## Trpm2 – Transient receptor potential cation channel subfamily M member 2 in Mus musculus

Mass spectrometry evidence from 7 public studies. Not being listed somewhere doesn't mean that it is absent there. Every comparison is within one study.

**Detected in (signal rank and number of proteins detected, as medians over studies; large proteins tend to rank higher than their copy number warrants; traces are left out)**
sperm  #200 of 2700 (1 study)
spinal cord macrophages  #4400 of 8400 (1 study)
striatum  #4500 of 8300 (2 studies, 3200 to 5800)
microglia  #5500 of 8500 (2 studies, 4600 to 6400)
colon  #6000 of 8800 (1 study)

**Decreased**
membrane fraction of bone marrow cells from INR leukemic mice co-cultured with bone marrow endothelial cells | Compound 27 Elovl1 inhibitor (7 days) vs vehicle | 1.7× (n=3)